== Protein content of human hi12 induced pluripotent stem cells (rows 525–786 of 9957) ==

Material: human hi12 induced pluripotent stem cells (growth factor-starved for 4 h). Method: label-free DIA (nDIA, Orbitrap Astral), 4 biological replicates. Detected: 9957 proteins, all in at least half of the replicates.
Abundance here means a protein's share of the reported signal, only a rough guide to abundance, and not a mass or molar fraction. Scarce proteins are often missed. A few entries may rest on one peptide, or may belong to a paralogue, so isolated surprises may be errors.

{"symbol": "U2SURP", "protein_name": "U2 snRNP-associated SURP motif-containing protein", "amount (%)": 0.034}
{"symbol": "ATP5F1C", "protein_name": "ATP synthase F(1) complex subunit gamma, mitochondrial", "amount (%)": 0.034}
{"symbol": "EIF5B", "protein_name": "Eukaryotic translation initiation factor 5B", "amount (%)": 0.034}
{"symbol": "SNRPE", "protein_name": "Small nuclear ribonucleoprotein E", "amount (%)": 0.034}
{"symbol": "FAM78B", "protein_name": "Protein FAM78B", "amount (%)": 0.034}
{"symbol": "GNB2", "protein_name": "Guanine nucleotide-binding protein G(I)/G(S)/G(T) subunit beta-2", "amount (%)": 0.034}
{"symbol": "SAR1B", "protein_name": "Small COPII coat GTPase SAR1B", "amount (%)": 0.034}
{"symbol": "TPT1", "protein_name": "Translationally-controlled tumor protein", "amount (%)": 0.034}
{"symbol": "NHERF1", "protein_name": "Na(+)/H(+) exchange regulatory cofactor NHE-RF1", "amount (%)": 0.034}
{"symbol": "PSMC2", "protein_name": "26S proteasome regulatory subunit 7", "amount (%)": 0.034}
{"symbol": "ABCF1", "protein_name": "ATP-binding cassette sub-family F member 1", "amount (%)": 0.034}
{"symbol": "TAGLN", "protein_name": "Transgelin", "amount (%)": 0.034}
{"symbol": "PSMC6", "protein_name": "26S proteasome regulatory subunit 10B", "amount (%)": 0.034}
{"symbol": "PPA1", "protein_name": "Inorganic pyrophosphatase", "amount (%)": 0.034}
{"symbol": "PSMD3", "protein_name": "26S proteasome non-ATPase regulatory subunit 3", "amount (%)": 0.034}
{"symbol": "COX4I1", "protein_name": "Cytochrome c oxidase subunit 4 isoform 1, mitochondrial", "amount (%)": 0.034}
{"symbol": "NUDC", "protein_name": "Nuclear migration protein nudC", "amount (%)": 0.034}
{"symbol": "HARS1", "protein_name": "Histidine--tRNA ligase, cytoplasmic", "amount (%)": 0.033}
{"symbol": "ATP5ME", "protein_name": "ATP synthase F(0) complex subunit e, mitochondrial", "amount (%)": 0.033}
{"symbol": "PCNA", "protein_name": "Proliferating cell nuclear antigen", "amount (%)": 0.033}
{"symbol": "TXNDC17", "protein_name": "Thioredoxin domain-containing protein 17", "amount (%)": 0.033}
{"symbol": "CPNE1", "protein_name": "Copine-1", "amount (%)": 0.033}
{"symbol": "HK1", "protein_name": "Hexokinase-1", "amount (%)": 0.033}
{"symbol": "RPS27L", "protein_name": "Ribosomal protein eS27-like", "amount (%)": 0.033}
{"symbol": "SRRM2", "protein_name": "Serine/arginine repetitive matrix protein 2", "amount (%)": 0.033}
{"symbol": "SSBP1", "protein_name": "Single-stranded DNA-binding protein, mitochondrial", "amount (%)": 0.033}
{"symbol": "HNRNPA0", "protein_name": "Heterogeneous nuclear ribonucleoprotein A0", "amount (%)": 0.033}
{"symbol": "HDGF", "protein_name": "Hepatoma-derived growth factor", "amount (%)": 0.033}
{"symbol": "HNRNPAB", "protein_name": "Heterogeneous nuclear ribonucleoprotein A/B", "amount (%)": 0.033}
{"symbol": "RALY", "protein_name": "RNA-binding protein Raly", "amount (%)": 0.033}
{"symbol": "RPN2", "protein_name": "Dolichyl-diphosphooligosaccharide--protein glycosyltransferase subunit 2", "amount (%)": 0.033}
{"symbol": "DDX6", "protein_name": "Probable ATP-dependent RNA helicase DDX6", "amount (%)": 0.033}
{"symbol": "DYNC1H1", "protein_name": "Cytoplasmic dynein 1 heavy chain 1", "amount (%)": 0.033}
{"symbol": "SOD1", "protein_name": "Superoxide dismutase [Cu-Zn]", "amount (%)": 0.033}
{"symbol": "HINT1", "protein_name": "Adenosine 5'-monophosphoramidase HINT1", "amount (%)": 0.033}
{"symbol": "CAPG", "protein_name": "Macrophage-capping protein", "amount (%)": 0.033}
{"symbol": "CNPY2", "protein_name": "Protein canopy homolog 2", "amount (%)": 0.033}
{"symbol": "DHX15", "protein_name": "ATP-dependent RNA helicase DHX15", "amount (%)": 0.033}
{"symbol": "PSMB7", "protein_name": "Proteasome subunit beta type-7", "amount (%)": 0.032}
{"symbol": "MCM7", "protein_name": "DNA replication licensing factor MCM7", "amount (%)": 0.032}
{"symbol": "IGF2BP3", "protein_name": "Insulin-like growth factor 2 mRNA-binding protein 3", "amount (%)": 0.032}
{"symbol": "MAPRE1", "protein_name": "Microtubule-associated protein RP/EB family member 1", "amount (%)": 0.032}
{"symbol": "LSM2", "protein_name": "U6 snRNA-associated Sm-like protein LSm2", "amount (%)": 0.032}
{"symbol": "CNN3", "protein_name": "Calponin-3", "amount (%)": 0.032}
{"symbol": "HNRNPF", "protein_name": "Heterogeneous nuclear ribonucleoprotein F", "amount (%)": 0.032}
{"symbol": "CAD", "protein_name": "Multifunctional protein CAD", "amount (%)": 0.032}
{"symbol": "NQO1", "protein_name": "NAD(P)H dehydrogenase [quinone] 1", "amount (%)": 0.032}
{"symbol": "ETF1", "protein_name": "Eukaryotic peptide chain release factor subunit 1", "amount (%)": 0.032}
{"symbol": "PSMB3", "protein_name": "Proteasome subunit beta type-3", "amount (%)": 0.032}
{"symbol": "ACOT7", "protein_name": "Cytosolic acyl coenzyme A thioester hydrolase", "amount (%)": 0.032}
{"symbol": "SEPTIN9", "protein_name": "Septin-9", "amount (%)": 0.032}
{"symbol": "PSMD8", "protein_name": "26S proteasome non-ATPase regulatory subunit 8", "amount (%)": 0.032}
{"symbol": "CCT6B", "protein_name": "T-complex protein 1 subunit zeta-2", "amount (%)": 0.032}
{"symbol": "ARPC2", "protein_name": "Actin-related protein 2/3 complex subunit 2", "amount (%)": 0.032}
{"symbol": "MSN", "protein_name": "Moesin", "amount (%)": 0.032}
{"symbol": "ALDH7A1", "protein_name": "Alpha-aminoadipic semialdehyde dehydrogenase", "amount (%)": 0.032}
{"symbol": "VARS1", "protein_name": "Valine--tRNA ligase", "amount (%)": 0.031}
{"symbol": "WARS1", "protein_name": "Tryptophan--tRNA ligase, cytoplasmic", "amount (%)": 0.031}
{"symbol": "DDX50", "protein_name": "ATP-dependent RNA helicase DDX50", "amount (%)": 0.031}
{"symbol": "PPP2CA", "protein_name": "Serine/threonine-protein phosphatase 2A catalytic subunit alpha isoform", "amount (%)": 0.031}
{"symbol": "ADSL", "protein_name": "Adenylosuccinate lyase", "amount (%)": 0.031}
{"symbol": "COPA", "protein_name": "Coatomer subunit alpha", "amount (%)": 0.031}
{"symbol": "ACTR3", "protein_name": "Actin-related protein 3", "amount (%)": 0.031}
{"symbol": "CAPN1", "protein_name": "Calpain-1 catalytic subunit", "amount (%)": 0.031}
{"symbol": "RNH1", "protein_name": "Ribonuclease inhibitor", "amount (%)": 0.031}
{"symbol": "GLUD1", "protein_name": "Glutamate dehydrogenase 1, mitochondrial", "amount (%)": 0.031}
{"symbol": "EIF2S3", "protein_name": "Eukaryotic translation initiation factor 2 subunit 3", "amount (%)": 0.031}
{"symbol": "EIF3M", "protein_name": "Eukaryotic translation initiation factor 3 subunit M", "amount (%)": 0.031}
{"symbol": "TOP1", "protein_name": "DNA topoisomerase 1", "amount (%)": 0.031}
{"symbol": "EIF4A3", "protein_name": "Eukaryotic initiation factor 4A-III", "amount (%)": 0.031}
{"symbol": "DDX3X", "protein_name": "ATP-dependent RNA helicase DDX3X", "amount (%)": 0.031}
{"symbol": "PSME1", "protein_name": "Proteasome activator complex subunit 1", "amount (%)": 0.031}
{"symbol": "ELAVL1", "protein_name": "ELAV-like protein 1", "amount (%)": 0.03}
{"symbol": "RAB11B", "protein_name": "Ras-related protein Rab-11B", "amount (%)": 0.03}
{"symbol": "CTTN", "protein_name": "Src substrate cortactin", "amount (%)": 0.03}
{"symbol": "SEC61A1", "protein_name": "Protein transport protein Sec61 subunit alpha isoform 1", "amount (%)": 0.03}
{"symbol": "SPTAN1", "protein_name": "Spectrin alpha chain, non-erythrocytic 1", "amount (%)": 0.03}
{"symbol": "NEDD8", "protein_name": "Ubiquitin-like protein NEDD8", "amount (%)": 0.03}
{"symbol": "PFN2", "protein_name": "Profilin-2", "amount (%)": 0.03}
{"symbol": "SEPTIN11", "protein_name": "Septin-11", "amount (%)": 0.03}
{"symbol": "IDH1", "protein_name": "Isocitrate dehydrogenase [NADP] cytoplasmic", "amount (%)": 0.03}
{"symbol": "TUBA3C/TUBA3D", "protein_name": "Tubulin alpha-3C chain", "amount (%)": 0.03}
{"symbol": "DDX1", "protein_name": "ATP-dependent RNA helicase DDX1", "amount (%)": 0.03}
{"symbol": "UQCRC1", "protein_name": "Cytochrome b-c1 complex subunit 1, mitochondrial", "amount (%)": 0.03}
{"symbol": "ARHGEF6", "protein_name": "Rho guanine nucleotide exchange factor 6", "amount (%)": 0.03}
{"symbol": "ALDH2", "protein_name": "Aldehyde dehydrogenase, mitochondrial", "amount (%)": 0.03}
{"symbol": "HDAC1", "protein_name": "Histone deacetylase 1", "amount (%)": 0.03}
{"symbol": "NUP93", "protein_name": "Nuclear pore complex protein Nup93", "amount (%)": 0.03}
{"symbol": "PNP", "protein_name": "Purine nucleoside phosphorylase", "amount (%)": 0.03}
{"symbol": "JPT2", "protein_name": "Jupiter microtubule associated homolog 2", "amount (%)": 0.03}
{"symbol": "SAFB2", "protein_name": "Scaffold attachment factor B2", "amount (%)": 0.03}
{"symbol": "NES", "protein_name": "Nestin", "amount (%)": 0.03}
{"symbol": "UQCR10", "protein_name": "Cytochrome b-c1 complex subunit 9", "amount (%)": 0.03}
{"symbol": "LARS1", "protein_name": "Leucine--tRNA ligase, cytoplasmic", "amount (%)": 0.029}
{"symbol": "CHCHD3", "protein_name": "MICOS complex subunit MIC19", "amount (%)": 0.029}
{"symbol": "SEPTIN2", "protein_name": "Septin-2", "amount (%)": 0.029}
{"symbol": "CDK1", "protein_name": "Cyclin-dependent kinase 1", "amount (%)": 0.029}
{"symbol": "EIF3H", "protein_name": "Eukaryotic translation initiation factor 3 subunit H", "amount (%)": 0.029}
{"symbol": "PSMD7", "protein_name": "26S proteasome non-ATPase regulatory subunit 7", "amount (%)": 0.029}
{"symbol": "OR1M1", "protein_name": "Olfactory receptor 1M1", "amount (%)": 0.029}
{"symbol": "HSD17B10", "protein_name": "3-hydroxyacyl-CoA dehydrogenase type-2", "amount (%)": 0.029}
{"symbol": "FKBP1A", "protein_name": "Peptidyl-prolyl cis-trans isomerase FKBP1A", "amount (%)": 0.029}
{"symbol": "HYOU1", "protein_name": "Hypoxia up-regulated protein 1", "amount (%)": 0.029}
{"symbol": "MRPS23", "protein_name": "Small ribosomal subunit protein mS23", "amount (%)": 0.029}
{"symbol": "PEPD", "protein_name": "Xaa-Pro dipeptidase", "amount (%)": 0.029}
{"symbol": "H1-1", "protein_name": "Histone H1.1", "amount (%)": 0.029}
{"symbol": "NPM3", "protein_name": "Nucleoplasmin-3", "amount (%)": 0.029}
{"symbol": "SF3B1", "protein_name": "Splicing factor 3B subunit 1", "amount (%)": 0.029}
{"symbol": "PDLIM1", "protein_name": "PDZ and LIM domain protein 1", "amount (%)": 0.029}
{"symbol": "RAD23A", "protein_name": "UV excision repair protein RAD23 homolog A", "amount (%)": 0.029}
{"symbol": "PTMS", "protein_name": "Parathymosin", "amount (%)": 0.029}
{"symbol": "USP5", "protein_name": "Ubiquitin carboxyl-terminal hydrolase 5", "amount (%)": 0.028}
{"symbol": "PDAP1", "protein_name": "28 kDa heat- and acid-stable phosphoprotein", "amount (%)": 0.028}
{"symbol": "PSMB5", "protein_name": "Proteasome subunit beta type-5", "amount (%)": 0.028}
{"symbol": "EIF2S1", "protein_name": "Eukaryotic translation initiation factor 2 subunit 1", "amount (%)": 0.028}
{"symbol": "SUMO1", "protein_name": "Small ubiquitin-related modifier 1", "amount (%)": 0.028}
{"symbol": "SF3B2", "protein_name": "Splicing factor 3B subunit 2", "amount (%)": 0.028}
{"symbol": "CIRBP", "protein_name": "Cold-inducible RNA-binding protein", "amount (%)": 0.028}
{"symbol": "MAP1LC3B2/MAP1LC3B", "protein_name": "Microtubule-associated protein 1 light chain 3 beta 2", "amount (%)": 0.028}
{"symbol": "ITGB1", "protein_name": "Integrin beta-1", "amount (%)": 0.028}
{"symbol": "FH", "protein_name": "Fumarate hydratase, mitochondrial", "amount (%)": 0.028}
{"symbol": "API5", "protein_name": "Apoptosis inhibitor 5", "amount (%)": 0.028}
{"symbol": "PDHA1", "protein_name": "Pyruvate dehydrogenase E1 component subunit alpha, somatic form, mitochondrial", "amount (%)": 0.028}
{"symbol": "ANP32E", "protein_name": "Acidic leucine-rich nuclear phosphoprotein 32 family member E", "amount (%)": 0.028}
{"symbol": "CKAP4", "protein_name": "Cytoskeleton-associated protein 4", "amount (%)": 0.028}
{"symbol": "CBR1", "protein_name": "Carbonyl reductase [NADPH] 1", "amount (%)": 0.028}
{"symbol": "PFDN2", "protein_name": "Prefoldin subunit 2", "amount (%)": 0.028}
{"symbol": "CDC42", "protein_name": "Cell division control protein 42 homolog", "amount (%)": 0.028}
{"symbol": "AIMP2", "protein_name": "Aminoacyl tRNA synthase complex-interacting multifunctional protein 2", "amount (%)": 0.028}
{"symbol": "DLST", "protein_name": "Dihydrolipoyllysine-residue succinyltransferase component of 2-oxoglutarate dehydrogenase complex, mitochondrial", "amount (%)": 0.028}
{"symbol": "GTF2I", "protein_name": "General transcription factor II-I", "amount (%)": 0.028}
{"symbol": "VAPA", "protein_name": "Vesicle-associated membrane protein-associated protein A", "amount (%)": 0.028}
{"symbol": "CDC37", "protein_name": "Hsp90 co-chaperone Cdc37", "amount (%)": 0.028}
{"symbol": "SARNP", "protein_name": "SAP domain-containing ribonucleoprotein", "amount (%)": 0.028}
{"symbol": "AKR1A1", "protein_name": "Aldo-keto reductase family 1 member A1", "amount (%)": 0.028}
{"symbol": "PLS3", "protein_name": "Plastin-3", "amount (%)": 0.028}
{"symbol": "CAPZB", "protein_name": "F-actin-capping protein subunit beta", "amount (%)": 0.028}
{"symbol": "KARS1", "protein_name": "Lysine--tRNA ligase", "amount (%)": 0.027}
{"symbol": "EPRS1", "protein_name": "Bifunctional glutamate/proline--tRNA ligase", "amount (%)": 0.027}
{"symbol": "MT-CO2", "protein_name": "Cytochrome c oxidase subunit 2", "amount (%)": 0.027}
{"symbol": "ANP32A", "protein_name": "Acidic leucine-rich nuclear phosphoprotein 32 family member A", "amount (%)": 0.027}
{"symbol": "RBM14", "protein_name": "RNA-binding protein 14", "amount (%)": 0.027}
{"symbol": "ALDH3B1", "protein_name": "Aldehyde dehydrogenase family 3 member B1", "amount (%)": 0.027}
{"symbol": "RAC1", "protein_name": "Ras-related C3 botulinum toxin substrate 1", "amount (%)": 0.027}
{"symbol": "SRSF6", "protein_name": "Serine/arginine-rich splicing factor 6", "amount (%)": 0.027}
{"symbol": "SUB1", "protein_name": "Activated RNA polymerase II transcriptional coactivator p15", "amount (%)": 0.027}
{"symbol": "LRRC59", "protein_name": "Leucine-rich repeat-containing protein 59", "amount (%)": 0.027}
{"symbol": "HSD17B4", "protein_name": "Peroxisomal multifunctional enzyme type 2", "amount (%)": 0.027}
{"symbol": "AARS1", "protein_name": "Alanine--tRNA ligase, cytoplasmic", "amount (%)": 0.027}
{"symbol": "ACTR2", "protein_name": "Actin-related protein 2", "amount (%)": 0.027}
{"symbol": "SUPT16H", "protein_name": "FACT complex subunit SPT16", "amount (%)": 0.027}
{"symbol": "TSN", "protein_name": "Translin", "amount (%)": 0.027}
{"symbol": "APEH", "protein_name": "Acylamino-acid-releasing enzyme", "amount (%)": 0.027}
{"symbol": "CALR", "protein_name": "Calreticulin", "amount (%)": 0.027}
{"symbol": "CPSF6", "protein_name": "Cleavage and polyadenylation specificity factor subunit 6", "amount (%)": 0.027}
{"symbol": "PQBP1", "protein_name": "Polyglutamine-binding protein 1", "amount (%)": 0.027}
{"symbol": "CTNNA1", "protein_name": "Catenin alpha-1", "amount (%)": 0.027}
{"symbol": "NOP58", "protein_name": "Nucleolar protein 58", "amount (%)": 0.027}
{"symbol": "PRMT8", "protein_name": "Protein arginine N-methyltransferase 8", "amount (%)": 0.027}
{"symbol": "OTUB1", "protein_name": "Ubiquitin thioesterase OTUB1", "amount (%)": 0.027}
{"symbol": "DDB1", "protein_name": "DNA damage-binding protein 1", "amount (%)": 0.027}
{"symbol": "AKR1B1", "protein_name": "Aldo-keto reductase family 1 member B1", "amount (%)": 0.026}
{"symbol": "PBDC1", "protein_name": "Protein PBDC1", "amount (%)": 0.026}
{"symbol": "GSR", "protein_name": "Glutathione reductase, mitochondrial", "amount (%)": 0.026}
{"symbol": "PPP2R2A", "protein_name": "Serine/threonine-protein phosphatase 2A 55 kDa regulatory subunit B alpha isoform", "amount (%)": 0.026}
{"symbol": "MGST1", "protein_name": "Microsomal glutathione S-transferase 1", "amount (%)": 0.026}
{"symbol": "SSR1", "protein_name": "Translocon-associated protein subunit alpha", "amount (%)": 0.026}
{"symbol": "CYC1", "protein_name": "Cytochrome c1, heme protein, mitochondrial", "amount (%)": 0.026}
{"symbol": "HMGCS2", "protein_name": "Hydroxymethylglutaryl-CoA synthase, mitochondrial", "amount (%)": 0.026}
{"symbol": "EEF1E1", "protein_name": "Eukaryotic translation elongation factor 1 epsilon-1", "amount (%)": 0.026}
{"symbol": "TFAM", "protein_name": "Transcription factor A, mitochondrial", "amount (%)": 0.026}
{"symbol": "RAB5C", "protein_name": "Ras-related protein Rab-5C", "amount (%)": 0.026}
{"symbol": "AHSA1", "protein_name": "Activator of 90 kDa heat shock protein ATPase homolog 1", "amount (%)": 0.026}
{"symbol": "RBM8A", "protein_name": "RNA-binding protein 8A", "amount (%)": 0.026}
{"symbol": "ATP1B3", "protein_name": "Sodium/potassium-transporting ATPase subunit beta-3", "amount (%)": 0.026}
{"symbol": "DEK", "protein_name": "Protein DEK", "amount (%)": 0.026}
{"symbol": "MYBBP1A", "protein_name": "Myb-binding protein 1A", "amount (%)": 0.026}
{"symbol": "C1QBP", "protein_name": "Complement component 1 Q subcomponent-binding protein, mitochondrial", "amount (%)": 0.026}
{"symbol": "HSPA6", "protein_name": "Heat shock 70 kDa protein 6", "amount (%)": 0.026}
{"symbol": "QARS1", "protein_name": "Glutamine--tRNA ligase", "amount (%)": 0.026}
{"symbol": "UQCRC2", "protein_name": "Cytochrome b-c1 complex subunit 2, mitochondrial", "amount (%)": 0.026}
{"symbol": "PSPH", "protein_name": "Phosphoserine phosphatase", "amount (%)": 0.026}
{"symbol": "TLN1", "protein_name": "Talin-1", "amount (%)": 0.026}
{"symbol": "TMX1", "protein_name": "Thioredoxin-related transmembrane protein 1", "amount (%)": 0.026}
{"symbol": "XPO1", "protein_name": "Exportin-1", "amount (%)": 0.026}
{"symbol": "GSPT1", "protein_name": "Eukaryotic peptide chain release factor GTP-binding subunit ERF3A", "amount (%)": 0.026}
{"symbol": "MAT2B", "protein_name": "Methionine adenosyltransferase 2 subunit beta", "amount (%)": 0.026}
{"symbol": "VPS4B", "protein_name": "Vacuolar protein sorting-associated protein 4B", "amount (%)": 0.026}
{"symbol": "BLVRA", "protein_name": "Biliverdin reductase A", "amount (%)": 0.025}
{"symbol": "SLC2A1", "protein_name": "Solute carrier family 2, facilitated glucose transporter member 1", "amount (%)": 0.025}
{"symbol": "TMCO1", "protein_name": "Calcium load-activated calcium channel", "amount (%)": 0.025}
{"symbol": "RBBP4", "protein_name": "Histone-binding protein RBBP4", "amount (%)": 0.025}
{"symbol": "LTA4H", "protein_name": "Leukotriene A-4 hydrolase", "amount (%)": 0.025}
{"symbol": "UBE2K", "protein_name": "Ubiquitin-conjugating enzyme E2 K", "amount (%)": 0.025}
{"symbol": "FKBP3", "protein_name": "Peptidyl-prolyl cis-trans isomerase FKBP3", "amount (%)": 0.025}
{"symbol": "TOP1MT", "protein_name": "DNA topoisomerase I, mitochondrial", "amount (%)": 0.025}
{"symbol": "SH3BGRL3", "protein_name": "SH3 domain-binding glutamic acid-rich-like protein 3", "amount (%)": 0.025}
{"symbol": "CORO1B", "protein_name": "Coronin-1B", "amount (%)": 0.025}
{"symbol": "THRAP3", "protein_name": "Thyroid hormone receptor-associated protein 3", "amount (%)": 0.025}
{"symbol": "COPB2", "protein_name": "Coatomer subunit beta'", "amount (%)": 0.025}
{"symbol": "NARS1", "protein_name": "Asparagine--tRNA ligase, cytoplasmic", "amount (%)": 0.025}
{"symbol": "RAP1B", "protein_name": "Ras-related protein Rap-1b", "amount (%)": 0.025}
{"symbol": "SEC61B", "protein_name": "Protein transport protein Sec61 subunit beta", "amount (%)": 0.025}
{"symbol": "IPO4", "protein_name": "Importin-4", "amount (%)": 0.025}
{"symbol": "SLIRP", "protein_name": "SRA stem-loop-interacting RNA-binding protein, mitochondrial", "amount (%)": 0.025}
{"symbol": "SNRNP70", "protein_name": "U1 small nuclear ribonucleoprotein 70 kDa", "amount (%)": 0.025}
{"symbol": "U2AF1", "protein_name": "Splicing factor U2AF 35 kDa subunit", "amount (%)": 0.025}
{"symbol": "SRSF10", "protein_name": "Serine/arginine-rich splicing factor 10", "amount (%)": 0.025}
{"symbol": "EIF3E", "protein_name": "Eukaryotic translation initiation factor 3 subunit E", "amount (%)": 0.025}
{"symbol": "RTRAF", "protein_name": "RNA transcription, translation and transport factor protein", "amount (%)": 0.025}
{"symbol": "BCAT1", "protein_name": "Branched-chain-amino-acid aminotransferase, cytosolic", "amount (%)": 0.025}
{"symbol": "ARPC5L", "protein_name": "Actin-related protein 2/3 complex subunit 5-like protein", "amount (%)": 0.025}
{"symbol": "MKI67", "protein_name": "Proliferation marker protein Ki-67", "amount (%)": 0.025}
{"symbol": "TIMM44", "protein_name": "Mitochondrial import inner membrane translocase subunit TIM44", "amount (%)": 0.025}
{"symbol": "PTPA", "protein_name": "Serine/threonine-protein phosphatase 2A activator", "amount (%)": 0.025}
{"symbol": "BAG6", "protein_name": "Large proline-rich protein BAG6", "amount (%)": 0.025}
{"symbol": "LAP3", "protein_name": "Cytosol aminopeptidase", "amount (%)": 0.024}
{"symbol": "NUDT5", "protein_name": "ADP-sugar pyrophosphatase", "amount (%)": 0.024}
{"symbol": "DTYMK", "protein_name": "Thymidylate kinase", "amount (%)": 0.024}
{"symbol": "HLA-A", "protein_name": "HLA class I histocompatibility antigen, A alpha chain", "amount (%)": 0.024}
{"symbol": "SEPTIN7", "protein_name": "Septin-7", "amount (%)": 0.024}
{"symbol": "PRPS2", "protein_name": "Ribose-phosphate pyrophosphokinase 2", "amount (%)": 0.024}
{"symbol": "AIMP1", "protein_name": "Aminoacyl tRNA synthase complex-interacting multifunctional protein 1", "amount (%)": 0.024}
{"symbol": "FRK", "protein_name": "Tyrosine-protein kinase FRK", "amount (%)": 0.024}
{"symbol": "TMED10", "protein_name": "Transmembrane emp24 domain-containing protein 10", "amount (%)": 0.024}
{"symbol": "SLC7A5", "protein_name": "Large neutral amino acids transporter small subunit 1", "amount (%)": 0.024}
{"symbol": "EIF3D", "protein_name": "Eukaryotic translation initiation factor 3 subunit D", "amount (%)": 0.024}
{"symbol": "RSU1", "protein_name": "Ras suppressor protein 1", "amount (%)": 0.024}
{"symbol": "MSH6", "protein_name": "DNA mismatch repair protein Msh6", "amount (%)": 0.024}
{"symbol": "UGDH", "protein_name": "UDP-glucose 6-dehydrogenase", "amount (%)": 0.024}
{"symbol": "BLVRB", "protein_name": "Flavin reductase (NADPH)", "amount (%)": 0.024}
{"symbol": "PPIH", "protein_name": "Peptidyl-prolyl cis-trans isomerase H", "amount (%)": 0.024}
{"symbol": "SNRPGP15", "protein_name": "Putative small nuclear ribonucleoprotein G-like protein 15", "amount (%)": 0.024}
{"symbol": "SF3B3", "protein_name": "Splicing factor 3B subunit 3", "amount (%)": 0.024}
{"symbol": "PALMD", "protein_name": "Palmdelphin", "amount (%)": 0.024}
{"symbol": "PRPF19", "protein_name": "Pre-mRNA-processing factor 19", "amount (%)": 0.024}
{"symbol": "ATP2A2", "protein_name": "Sarcoplasmic/endoplasmic reticulum calcium ATPase 2", "amount (%)": 0.024}
{"symbol": "SRSF2", "protein_name": "Serine/arginine-rich splicing factor 2", "amount (%)": 0.024}
{"symbol": "ATP5MF", "protein_name": "ATP synthase F(0) complex subunit f, mitochondrial", "amount (%)": 0.024}
{"symbol": "ESYT1", "protein_name": "Extended synaptotagmin-1", "amount (%)": 0.024}
{"symbol": "BZW2", "protein_name": "eIF5-mimic protein 1", "amount (%)": 0.024}
{"symbol": "AKAP12", "protein_name": "A-kinase anchor protein 12", "amount (%)": 0.024}
{"symbol": "PFAS", "protein_name": "Phosphoribosylformylglycinamidine synthase", "amount (%)": 0.024}
{"symbol": "PRMT5", "protein_name": "Protein arginine N-methyltransferase 5", "amount (%)": 0.024}
{"symbol": "BUB3", "protein_name": "Mitotic checkpoint protein BUB3", "amount (%)": 0.024}
{"symbol": "CSNK2A1", "protein_name": "Casein kinase II subunit alpha", "amount (%)": 0.024}
{"symbol": "NUTF2", "protein_name": "Nuclear transport factor 2", "amount (%)": 0.024}
{"symbol": "RCN1", "protein_name": "Reticulocalbin-1", "amount (%)": 0.024}
{"symbol": "HADH", "protein_name": "Hydroxyacyl-coenzyme A dehydrogenase, mitochondrial", "amount (%)": 0.024}
{"symbol": "AHNAK", "protein_name": "Neuroblast differentiation-associated protein AHNAK", "amount (%)": 0.024}
{"symbol": "F11R", "protein_name": "Junctional adhesion molecule A", "amount (%)": 0.023}
{"symbol": "RANBP1", "protein_name": "Ran-specific GTPase-activating protein", "amount (%)": 0.023}
{"symbol": "SCRN1", "protein_name": "Secernin-1", "amount (%)": 0.023}
{"symbol": "RRM2", "protein_name": "Ribonucleoside-diphosphate reductase subunit M2", "amount (%)": 0.023}
{"symbol": "MGST2", "protein_name": "Microsomal glutathione S-transferase 2", "amount (%)": 0.023}
{"symbol": "SF3A3", "protein_name": "Splicing factor 3A subunit 3", "amount (%)": 0.023}
{"symbol": "PSPC1", "protein_name": "Paraspeckle component 1", "amount (%)": 0.023}
{"symbol": "STRAP", "protein_name": "Serine-threonine kinase receptor-associated protein", "amount (%)": 0.023}
{"symbol": "TECR", "protein_name": "Very-long-chain enoyl-CoA reductase", "amount (%)": 0.023}
{"symbol": "ABCE1", "protein_name": "ATP-binding cassette sub-family E member 1", "amount (%)": 0.023}
{"symbol": "NOP56", "protein_name": "Nucleolar protein 56", "amount (%)": 0.023}
{"symbol": "TRA2B", "protein_name": "Transformer-2 protein homolog beta", "amount (%)": 0.023}